THEMIS – Protein THEMIS, Homo sapiens [Q8N1K5]

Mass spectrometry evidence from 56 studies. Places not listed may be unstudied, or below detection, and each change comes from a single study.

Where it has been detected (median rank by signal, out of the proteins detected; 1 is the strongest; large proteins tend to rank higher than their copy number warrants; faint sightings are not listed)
• MOLT-4 cells [no. 610 of 5600 (2 studies, 440 to 780)]
• CD4+CCR6+ T cells [no. 890 of 5000 (1 study)]
• CD8+ CAR-T cells [no. 1100 of 6400 (1 study)]
• CD3+ T cells [no. 880 of 3100 (1 study)]
• naive T cells [no. 1300 of 5400 (1 study)]
• conventional CD4+ T cells [no. 960 of 3000 (1 study)]
• thymus [no. 1000 of 3100 (1 study)]
• CD8+ T cell clones [no. 990 of 2800 (1 study)]
• memory T cells [no. 1400 of 5500 (1 study)]
• JJN-3 cells [no. 1800 of 8400 (1 study)]
• Jurkat cells [no. 1600 of 6200 (17 studies, middle half 1300 to 2300)]
• T cells [no. 1400 of 4200 (4 studies, 980 to 2800)]
• RPMI-8226 cells [no. 1800 of 6200 (2 studies, 1700 to 1800)]
• ALL-SIL cells [no. 1300 of 3300 (1 study)]
• CD8+ T cells [no. 1100 of 2400 (4 studies, 810 to 1400)]
• SUP-T1 cells [no. 1300 of 2700 (2 studies)]
• umbilical cord blood [no. 1200 of 2200 (1 study)]
• activated CD4+ T cells [no. 1600 of 3400 (1 study)]
• KARPAS-45 cells [no. 1600 of 3400 (1 study)]
• lymphoma cell lines [no. 2800 of 9100 (1 study)]
• LP-1 cells [no. 2700 of 8100 (1 study)]
• CD4+ T cells [no. 1600 of 2700 (3 studies, 1300 to 1700)]
• CD4+ CAR-T cells [no. 2200 of 5100 (1 study)]
• peripheral blood mononuclear cells [no. 2700 of 6300 (3 studies, 2200 to 3400)]
• induced regulatory T cells [no. 2200 of 3500 (1 study)]
• pleura [no. 3100 of 5500 (1 study)]
• HMy2.C1R cells [no. 4100 of 7700 (1 study)]
• melanoma [no. 4200 of 7300 (1 study)]
• OPM-2 cells [no. 4600 of 8100 (1 study)]

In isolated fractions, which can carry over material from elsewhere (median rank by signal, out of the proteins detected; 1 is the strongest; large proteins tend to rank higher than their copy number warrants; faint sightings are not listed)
• Jurkat cells, extracellular vesicles [no. 420 of 4600 (1 study)]

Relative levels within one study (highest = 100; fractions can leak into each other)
• COG-LL-317 cells 100, MOLT-17 cells 78, ALL-SIL cells 68, PF-382 cells 56, down to 380 cells 7
• Jurkat cells 100
• Jurkat cells 100, HepG2 cells 1, MCF7 cells 1, LNCaP cells 1, down to GAMG cells 1

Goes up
• human RC-K8 lymphoma cell clones | ZNF217 knockout vs wild type | 3.3× (n=4)
• human thymus tissue | type B3 thymoma vs type A thymoma | quantified only in thymoma B3 (n=5)
• human U251 glioblastoma cells under continuous temozolomide treatment | temozolomide for 10 days vs untreated | quantified only in Day 10 (n=5)

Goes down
• human MCF-7 breast cancer cells FACS-sorted from 3D spheroids | co-culture with neural progenitor cells vs spheroids alone | 1.8× (n=4)
• in vitro stimulated primary human T cells | chronic vs acute stimulation at day 6 | 2.2× (n=3)
• in vitro stimulated primary human T cells | chronic vs acute stimulation at day 8 | 2.1× (n=3)

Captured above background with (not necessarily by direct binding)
• streptavidin pull-downs of biotin-labelled proteins from MALT1-knockout Jurkat cells reconstituted with UltraID constructs | UltraID-MALT1 wild type vs UltraID-P2A-MALT1 control | quantified only in UltraID-MALT1 wt (n=3)

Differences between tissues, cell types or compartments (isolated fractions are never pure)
• FACS-sorted T cell populations from peripheral blood of healthy adult volunteers | MAIT cells vs non-MAIT CD8+ T cells | 1.9× lower (n=3)
• Homo sapiens CD4+ T cells | nucleus vs cytosol, resting cells | 5.1× lower (n=3)
• Homo sapiens CD4+ T cells | membrane/organelle fraction vs cytosol, resting cells | 3.3× lower (n=3)
• Homo sapiens | CD8+ T cells vs B cells | quantified only in CD8 T cells (n=4)
• extracellular vesicles from conditioned medium of human Jurkat cells | 100,000 g pellet vs 10,000 g pellet | 2.3× higher (n=3)
• Homo sapiens | monocytes vs CD8+ T cells | quantified only in CD8 T cells (n=4)
• Homo sapiens | regulatory T cells vs conventional CD4+ T cells | 5.2× lower (n=3)

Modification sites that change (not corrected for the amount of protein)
• S611 phosphorylation (Q8N1K5): human RC-K8 lymphoma cell clones | ZNF217 knockout vs wild type | 2.2× higher (n=4)